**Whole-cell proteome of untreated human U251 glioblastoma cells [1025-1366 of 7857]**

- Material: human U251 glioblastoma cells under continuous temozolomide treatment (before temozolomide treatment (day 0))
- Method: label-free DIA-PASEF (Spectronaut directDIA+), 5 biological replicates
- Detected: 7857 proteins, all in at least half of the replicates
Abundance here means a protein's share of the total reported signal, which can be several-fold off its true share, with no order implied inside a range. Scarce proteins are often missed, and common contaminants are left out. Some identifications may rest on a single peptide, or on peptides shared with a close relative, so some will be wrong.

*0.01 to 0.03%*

| Gene | Name |
| --- | --- |
| AAGAB | Alpha- and gamma-adaptin-binding protein p34 |
| AASDHPPT | L-aminoadipate-semialdehyde dehydrogenase-phosphopantetheinyl transferase |
| ABI1 | Abl interactor 1 |
| ACAD9 | Complex I assembly factor ACAD9, mitochondrial |
| ACAT2 | Acetyl-CoA acetyltransferase, cytosolic |
| ACSL3 | Fatty acid CoA ligase Acsl3 |
| ACSL4 | Long-chain-fatty-acid--CoA ligase 4 |
| ACTR5 | Actin-related protein 5 |
| ADD1 | Alpha-adducin |
| ADH5 | Alcohol dehydrogenase class-3 |
| ADK | Adenosine kinase |
| ADSL | Adenylosuccinate lyase |
| AFG3L2 | Mitochondrial inner membrane m-AAA protease component AFG3L2 |
| AHCYL1 | S-adenosylhomocysteine hydrolase-like protein 1 |
| AIP | AH receptor-interacting protein |
| AKR1A1 | Aldo-keto reductase family 1 member A1 |
| ALAD | Delta-aminolevulinic acid dehydratase |
| ALDH9A1 | 4-trimethylaminobutyraldehyde dehydrogenase |
| ANXA4 | Annexin A4 |
| ANXA7 | Annexin A7 |
| AP1M1 | AP-1 complex subunit mu-1 |
| AP2A2 | AP-2 complex subunit alpha-2 |
| AP3S1 | AP-3 complex subunit sigma-1 |
| APEX1 | DNA repair nuclease/redox regulator APEX1 |
| ARF4 | ADP-ribosylation factor 4 |
| ARF5 | ADP-ribosylation factor 5 |
| ARHGAP1 | Rho GTPase-activating protein 1 |
| ARL8B | ADP-ribosylation factor-like protein 8B |
| ATAD3A | ATPase family AAA domain-containing protein 3A |
| ATP13A1 | Endoplasmic reticulum transmembrane helix translocase |
| ATP13A2 | Polyamine-transporting ATPase 13A2 |
| ATP1B1 | Sodium/potassium-transporting ATPase subunit beta-1 |
| ATP5MK | ATP synthase F(0) complex subunit k, mitochondrial |
| ATP5PF | ATP synthase peripheral stalk subunit F6, mitochondrial |
| BAG6 | Large proline-rich protein BAG6 |
| BAZ1B | Tyrosine-protein kinase BAZ1B |
| BCAT2 | Branched-chain-amino-acid aminotransferase, mitochondrial |
| BCLAF1 | Bcl-2-associated transcription factor 1 |
| BICD2 | Protein bicaudal D homolog 2 |
| BLVRB | Flavin reductase (NADPH) |
| CAMK2D | Calcium/calmodulin-dependent protein kinase type II subunit delta |
| CAPN1 | Calpain-1 catalytic subunit |
| CARS2 | Probable cysteine--tRNA ligase, mitochondrial |
| CAT | Catalase |
| CAVIN1 | Caveolae-associated protein 1 |
| CD151 | CD151 antigen |
| CD47 | Leukocyte surface antigen CD47 |
| CDC5L | Cell division cycle 5-like protein |
| CFL2 | Cofilin-2 |
| CHCHD3 | MICOS complex subunit MIC19 |
| CHD4 | Chromodomain-helicase-DNA-binding protein 4 |
| CIRBP | Cold-inducible RNA-binding protein |
| CLPP | ATP-dependent Clp protease proteolytic subunit, mitochondrial |
| CNDP2 | Cytosolic non-specific dipeptidase |
| CNPY2 | Protein canopy homolog 2 |
| COMT | Catechol O-methyltransferase |
| COPS8 | COP9 signalosome complex subunit 8 |
| COX20 | Cytochrome c oxidase assembly protein COX20, mitochondrial |
| CPD | Carboxypeptidase D |
| CPSF2 | Cleavage and polyadenylation specificity factor subunit 2 |
| CPSF7 | Cleavage and polyadenylation specificity factor subunit 7 |
| CRK | Adapter molecule crk |
| CRKL | Crk-like protein |
| CSNK2A1 | Casein kinase II subunit alpha |
| CSRP1 | Cysteine and glycine-rich protein 1 |
| CSTF2 | Cleavage stimulation factor subunit 2 |
| CTBP1 | C-terminal-binding protein 1 |
| CUL1 | Cullin-1 |
| CXADR | Coxsackievirus and adenovirus receptor |
| CYFIP1 | Cytoplasmic FMR1-interacting protein 1 |
| CZIB | CXXC motif containing zinc binding protein |
| DCTN3 | Dynactin subunit 3 |
| DCTPP1 | dCTP pyrophosphatase 1 |
| DDX23 | Probable ATP-dependent RNA helicase DDX23 |
| DDX24 | ATP-dependent RNA helicase DDX24 |
| DDX6 | Probable ATP-dependent RNA helicase DDX6 |
| DHCR24 | Delta(24)-sterol reductase |
| DIAPH1 | Protein diaphanous homolog 1 |
| DIS3 | Exosome complex exonuclease RRP44 |
| DLST | Dihydrolipoyllysine-residue succinyltransferase component of 2-oxoglutarate dehydrogenase complex, mitochondrial |
| DNAJB11 | DnaJ homolog subfamily B member 11 |
| DNASE2 | Deoxyribonuclease-2-alpha |
| DNM2 | Dynamin-2 |
| DOCK7 | Dedicator of cytokinesis protein 7 |
| DST | Dystonin |
| DYNLL1 | Dynein light chain 1, cytoplasmic |
| ECH1 | Delta(3,5)-Delta(2,4)-dienoyl-CoA isomerase, mitochondrial |
| EEF1E1 | Eukaryotic translation elongation factor 1 epsilon-1 |
| EHD1 | EH domain-containing protein 1 |
| EHD3 | EH domain-containing protein 3 |
| EIF1 | Eukaryotic translation initiation factor 1 |
| EIF1AX | Eukaryotic translation initiation factor 1A, X-chromosomal |
| ELAC2 | Zinc phosphodiesterase ELAC protein 2 |
| ENO2 | Gamma-enolase |
| EP300 | Histone acetyltransferase p300 |
| EPHA2 | Ephrin type-A receptor 2 |
| EPHB4 | Ephrin type-B receptor 4 |
| ERGIC1 | Endoplasmic reticulum-Golgi intermediate compartment protein 1 |
| FAF2 | FAS-associated factor 2 |
| FAM120A | Constitutive coactivator of PPAR-gamma-like protein 1 |
| FDFT1 | Squalene synthase |
| FKBP2 | Peptidyl-prolyl cis-trans isomerase FKBP2 |
| FKBP3 | Peptidyl-prolyl cis-trans isomerase FKBP3 |
| FKBP8 | Peptidyl-prolyl cis-trans isomerase FKBP8 |
| FKBP9 | Peptidyl-prolyl cis-trans isomerase FKBP9 |
| FLOT2 | Flotillin-2 |
| FTO | Alpha-ketoglutarate-dependent dioxygenase FTO |
| GAPVD1 | GTPase-activating protein and VPS9 domain-containing protein 1 |
| GCLM | Glutamate--cysteine ligase regulatory subunit |
| GFAP | Glial fibrillary acidic protein |
| GHITM | Growth hormone-inducible transmembrane protein |
| GMPS | GMP synthase [glutamine-hydrolyzing] |
| GNL3 | Guanine nucleotide-binding protein-like 3 |
| GPD2 | Glycerol-3-phosphate dehydrogenase, mitochondrial |
| GPS1 | COP9 signalosome complex subunit 1 |
| GPX8 | Probable glutathione peroxidase 8 |
| GRWD1 | Glutamate-rich WD repeat-containing protein 1 |
| GSDMD | Gasdermin-D |
| GSPT1 | Eukaryotic peptide chain release factor GTP-binding subunit ERF3A |
| GSS | Glutathione synthetase |
| GTF2I | General transcription factor II-I |
| H2AC21 | Histone H2A type 2-B |
| HACD3 | Very-long-chain (3R)-3-hydroxyacyl-CoA dehydratase 3 |
| HADH | Hydroxyacyl-coenzyme A dehydrogenase, mitochondrial |
| HEATR1 | HEAT repeat-containing protein 1 |
| HGH1 | Protein HGH1 homolog |
| HIBCH | 3-hydroxyisobutyryl-CoA hydrolase, mitochondrial |
| HINT2 | Adenosine 5'-monophosphoramidase HINT2 |
| HK2 | Hexokinase-2 |
| HM13 | Signal peptide peptidase |
| HMGB1 | High mobility group protein B1 |
| HNRNPDL | Heterogeneous nuclear ribonucleoprotein D-like |
| HNRNPUL1 | Heterogeneous nuclear ribonucleoprotein U-like protein 1 |
| HSD17B10 | 3-hydroxyacyl-CoA dehydrogenase type-2 |
| HSD17B12 | Very-long-chain 3-oxoacyl-CoA reductase |
| HSD17B4 | Peroxisomal multifunctional enzyme type 2 |
| HYPK | Huntingtin-interacting protein K |
| IDE | Insulin-degrading enzyme |
| IDH1 | Isocitrate dehydrogenase [NADP] cytoplasmic |
| IDH3B | Isocitrate dehydrogenase [NAD] subunit beta, mitochondrial |
| IGFBP2 | Insulin-like growth factor-binding protein 2 |
| IK | Protein Red |
| IPO4 | Importin-4 |
| ITGB4 | Integrin beta-4 |
| KIF2A | Kinesin-like protein KIF2A |
| KPNA1 | Importin subunit alpha-5 |
| KPNA6 | Importin subunit alpha-7 |
| KTN1 | Kinectin |
| LIMA1 | LIM domain and actin-binding protein 1 |
| LMAN2 | Vesicular integral-membrane protein VIP36 |
| LRRC47 | Leucine-rich repeat-containing protein 47 |
| LSM12 | Protein LSM12 |
| LSM4 | U6 snRNA-associated Sm-like protein LSm4 |
| MAGOH/MAGOHB | Protein mago nashi homolog |
| MAP1LC3B2/MAP1LC3B | Microtubule-associated protein 1 light chain 3 beta 2 |
| MAT2B | Methionine adenosyltransferase 2 subunit beta |
| MCAM | Cell surface glycoprotein MUC18 |
| MCMBP | Mini-chromosome maintenance complex-binding protein |
| ME2 | NAD-dependent malic enzyme, mitochondrial |
| MEMO1 | Protein MEMO1 |
| MESD | LRP chaperone MESD |
| MIEN1 | Migration and invasion enhancer 1 |
| MMUT | Methylmalonyl-CoA mutase, mitochondrial |
| MOB4 | MOB-like protein phocein |
| MRPL12 | Large ribosomal subunit protein bL12m |
| MRPL22 | Large ribosomal subunit protein uL22m |
| MRPL37 | Large ribosomal subunit protein mL37 |
| MRPS26 | Small ribosomal subunit protein mS26 |
| MSH2 | DNA mismatch repair protein Msh2 |
| MTREX | Exosome RNA helicase MTR4 |
| MYDGF | Myeloid-derived growth factor |
| MYG1 | MYG1 exonuclease |
| NAA15 | N-alpha-acetyltransferase 15, NatA auxiliary subunit |
| NAXE | NAD(P)H-hydrate epimerase |
| NBN | Nibrin |
| NCAM1 | Neural cell adhesion molecule 1 |
| NCAPH | Condensin complex subunit 2 |
| NCBP1 | Nuclear cap-binding protein subunit 1 |
| NCLN | BOS complex subunit NCLN |
| NDUFAF3 | NADH dehydrogenase [ubiquinone] 1 alpha subcomplex assembly factor 3 |
| NDUFB10 | NADH dehydrogenase [ubiquinone] 1 beta subcomplex subunit 10 |
| NDUFB11 | NADH dehydrogenase [ubiquinone] 1 beta subcomplex subunit 11, mitochondrial |
| NDUFS2 | NADH dehydrogenase [ubiquinone] iron-sulfur protein 2, mitochondrial |
| NIT2 | Omega-amidase NIT2 |
| NLE1 | Notchless protein homolog 1 |
| NNMT | Nicotinamide N-methyltransferase |
| NOMO3/NOMO2 | BOS complex subunit NOMO3 |
| NOP2 | 28S rRNA (cytosine(4447)-C(5))-methyltransferase |
| NRM | Nurim |
| NSUN2 | RNA cytosine C(5)-methyltransferase NSUN2 |
| NUMA1 | Nuclear mitotic apparatus protein 1 |
| NUP205 | Nuclear pore complex protein Nup205 |
| NUP85 | Nuclear pore complex protein Nup85 |
| NUP98 | Nuclear pore complex protein Nup98-Nup96 |
| OXCT1 | Succinyl-CoA:3-ketoacid coenzyme A transferase 1, mitochondrial |
| P4HA2 | Prolyl 4-hydroxylase subunit alpha-2 |
| PABPC3 | Polyadenylate-binding protein 3 |
| PACSIN2 | Protein kinase C and casein kinase substrate in neurons protein 2 |
| PASK | PAS domain-containing serine/threonine-protein kinase |
| PBDC1 | Protein PBDC1 |
| PCBP1 | Poly(rC)-binding protein 1 |
| PCYOX1 | Prenylcysteine oxidase 1 |
| PCYT1B | Choline-phosphate cytidylyltransferase B |
| PDCD10 | Programmed cell death protein 10 |
| PDCD6IP | Programmed cell death 6-interacting protein |
| PDE12 | 2',5'-phosphodiesterase 12 |
| PDLIM7 | PDZ and LIM domain protein 7 |
| PEPD | Xaa-Pro dipeptidase |
| PES1 | Pescadillo homolog |
| PFDN4 | Prefoldin subunit 4 |
| PGM2L1 | Glucose 1,6-bisphosphate synthase |
| PHLPP1 | PH domain leucine-rich repeat-containing protein phosphatase 1 |
| PIPOX | Peroxisomal sarcosine oxidase |
| PLAA | Phospholipase A-2-activating protein |
| PLCG1 | 1-phosphatidylinositol 4,5-bisphosphate phosphodiesterase gamma-1 |
| PMPCA | Mitochondrial-processing peptidase subunit alpha |
| POLR1C | DNA-directed RNA polymerases I and III subunit RPAC1 |
| POLR2L | DNA-directed RNA polymerases I, II, and III subunit RPABC5 |
| POU3F2 | POU domain, class 3, transcription factor 2 |
| PPAT | Amidophosphoribosyltransferase |
| PPID | Peptidyl-prolyl cis-trans isomerase D |
| PPIL1 | Peptidyl-prolyl cis-trans isomerase-like 1 |
| PPME1 | Protein phosphatase methylesterase 1 |
| PPP2R5D | Serine/threonine-protein phosphatase 2A 56 kDa regulatory subunit delta isoform |
| PPP5C | Serine/threonine-protein phosphatase 5 |
| PRKACB | cAMP-dependent protein kinase catalytic subunit beta |
| PRKAG1 | 5'-AMP-activated protein kinase subunit gamma-1 |
| PRPF6 | Pre-mRNA-processing factor 6 |
| PRPS2 | Ribose-phosphate pyrophosphokinase 2 |
| PSMC4 | 26S proteasome regulatory subunit 6B |
| PSMC6 | 26S proteasome regulatory subunit 10B |
| PSMD10 | 26S proteasome non-ATPase regulatory subunit 10 |
| PSMD5 | 26S proteasome non-ATPase regulatory subunit 5 |
| PSMD9 | 26S proteasome non-ATPase regulatory subunit 9 |
| PTK7 | Inactive tyrosine-protein kinase 7 |
| PTPN1 | Tyrosine-protein phosphatase non-receptor type 1 |
| PURA | Transcriptional activator protein Pur-alpha |
| QDPR | Dihydropteridine reductase |
| RAB13 | Ras-related protein Rab-13 |
| RAB1B | Ras-related protein Rab-1B |
| RAB43 | Ras-related protein Rab-43 |
| RAB5A | Ras-related protein Rab-5A |
| RAD23A | UV excision repair protein RAD23 homolog A |
| RAE1 | mRNA export factor RAE1 |
| RBM10 | RNA-binding protein 10 |
| RBM12 | RNA-binding protein 12 |
| RBM15 | RNA-binding protein 15 |
| RBM25 | RNA-binding protein 25 |
| RER1 | Protein RER1 |
| REXO2 | Oligoribonuclease, mitochondrial |
| RFC2 | Replication factor C subunit 2 |
| RFC4 | Replication factor C subunit 4 |
| RFC5 | Replication factor C subunit 5 |
| RIDA | 2-iminobutanoate/2-iminopropanoate deaminase |
| RO60 | RNA-binding protein RO60 |
| RPA2 | Replication protein A 32 kDa subunit |
| RPL38 | Large ribosomal subunit protein eL38 |
| RPL9 | Large ribosomal subunit protein uL6 |
| RPLP1 | Large ribosomal subunit protein P1 |
| RPS12 | Small ribosomal subunit protein eS12 |
| SAFB | Scaffold attachment factor B1 |
| SAMHD1 | Deoxynucleoside triphosphate triphosphohydrolase SAMHD1 |
| SAMM50 | Sorting and assembly machinery component 50 homolog |
| SAR1A | Small COPII coat GTPase SAR1A |
| SARS1 | Serine--tRNA ligase, cytoplasmic |
| SCAMP3 | Secretory carrier-associated membrane protein 3 |
| SCARB2 | Lysosome membrane protein 2 |
| SCP2 | Sterol carrier protein 2 |
| SCRIB | Protein scribble homolog |
| SCRN1 | Secernin-1 |
| SEC23A | Protein transport protein Sec23A |
| SEC31A | Protein transport protein Sec31A |
| SEC62 | Translocation protein SEC62 |
| SEC63 | Translocation protein SEC63 homolog |
| SEPTIN2 | Septin-2 |
| SEPTIN6 | Septin-6 |
| SERINC5 | Serine incorporator 5 |
| SF1 | Splicing factor 1 |
| SF3A2 | Splicing factor 3A subunit 2 |
| SF3B4 | Splicing factor 3B subunit 4 |
| SF3B5 | Splicing factor 3B subunit 5 |
| SH3BGRL3 | SH3 domain-binding glutamic acid-rich-like protein 3 |
| SKIC2 | Superkiller complex protein 2 |
| SKIC8 | Superkiller complex protein 8 |
| SLC12A2 | Solute carrier family 12 member 2 |
| SLC35B2 | Adenosine 3'-phospho 5'-phosphosulfate transporter 1 |
| SMARCA5 | SWI/SNF-related matrix-associated actin-dependent regulator of chromatin subfamily A member 5 |
| SMARCC2 | SWI/SNF complex subunit SMARCC2 |
| SMC3 | Structural maintenance of chromosomes protein 3 |
| SMCHD1 | Structural maintenance of chromosomes flexible hinge domain-containing protein 1 |
| SMU1 | WD40 repeat-containing protein SMU1 |
| SNRPD1 | Small nuclear ribonucleoprotein Sm D1 |
| SNRPN | Small nuclear ribonucleoprotein-associated protein N |
| SPR | Sepiapterin reductase |
| SQOR | Sulfide:quinone oxidoreductase, mitochondrial |
| SRP14 | Signal recognition particle 14 kDa protein |
| SRP68 | Signal recognition particle subunit SRP68 |
| SRPRB | Signal recognition particle receptor subunit beta |
| SRRT | Serrate RNA effector molecule homolog |
| SRSF5 | Serine/arginine-rich splicing factor 5 |
| STAT1 | Signal transducer and activator of transcription 1-alpha/beta |
| STAT5B | Signal transducer and activator of transcription 5B |
| STAU1 | Double-stranded RNA-binding protein Staufen homolog 1 |
| SUCLG2 | Succinate--CoA ligase [GDP-forming] subunit beta, mitochondrial |
| SUPT5H | Transcription elongation factor SPT5 |
| SYAP1 | Synapse-associated protein 1 |
| TCERG1 | Transcription elongation regulator 1 |
| THOP1 | Thimet oligopeptidase |
| THRAP3 | Thyroid hormone receptor-associated protein 3 |
| TIMM50 | Mitochondrial import inner membrane translocase subunit TIM50 |
| TM9SF3 | Transmembrane 9 superfamily member 3 |
| TMOD3 | Tropomodulin-3 |
| TNS3 | Tensin-3 |
| TOMM70 | Mitochondrial import receptor subunit TOM70 |
| TPP2 | Tripeptidyl-peptidase 2 |
| TPR | Nucleoprotein TPR |
| TRA2A | Transformer-2 protein homolog alpha |
| TRUB1 | Pseudouridylate synthase TRUB1 |
| TSN | Translin |
| TTLL12 | Tubulin--tyrosine ligase-like protein 12 |
| TUBB4A | Tubulin beta-4A chain |
| U2SURP | U2 snRNP-associated SURP motif-containing protein |
| UBA3 | NEDD8-activating enzyme E1 catalytic subunit |
| UBAP2L | Ubiquitin-associated protein 2-like |
| UBE2E3 | Ubiquitin-conjugating enzyme E2 E3 |
| UBE2G2 | Ubiquitin-conjugating enzyme E2 G2 |
| UBE2O | (E3-independent) E2 ubiquitin-conjugating enzyme |
| UBTF | Nucleolar transcription factor 1 |
| UBXN1 | UBX domain-containing protein 1 |
| UCHL5 | Ubiquitin carboxyl-terminal hydrolase isozyme L5 |
| UGDH | UDP-glucose 6-dehydrogenase |
| UQCRH | Cytochrome b-c1 complex subunit 6, mitochondrial |
| USP9X | Ubiquitin carboxyl-terminal hydrolase 9X |
| UTP15 | U3 small nucleolar RNA-associated protein 15 homolog |
| VAPB | Vesicle-associated membrane protein-associated protein B/C |
| WARS1 | Tryptophan--tRNA ligase, cytoplasmic |
| WDR18 | WD repeat-containing protein 18 |
| XPNPEP1 | Xaa-Pro aminopeptidase 1 |
| XPO5 | Exportin-5 |
| YES1 | Tyrosine-protein kinase Yes |
| YKT6 | Synaptobrevin homolog YKT6 |
| ZRANB2 | Zinc finger Ran-binding domain-containing protein 2 |